## anon-EST:Posey113, LD13611p, Drosophila melanogaster

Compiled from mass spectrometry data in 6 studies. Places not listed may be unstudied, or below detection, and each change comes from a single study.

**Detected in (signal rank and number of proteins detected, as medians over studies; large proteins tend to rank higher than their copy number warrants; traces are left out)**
testis | #2700 of 5700 (1 study)
prepupa | #3500 of 6900 (1 study)
head | #3300 of 5800 (2 studies)
larva | #3400 of 5100 (2 studies, 3300 to 3500)

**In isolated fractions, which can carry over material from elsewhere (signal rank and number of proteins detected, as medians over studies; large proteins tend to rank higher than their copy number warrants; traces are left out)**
L2-4 cells, cytoplasm | #670 of 3300 (1 study)
L2-4 cells, membranes | #1000 of 3900 (1 study)
L2-4 cells, soluble nuclear extract | #1100 of 3800 (1 study)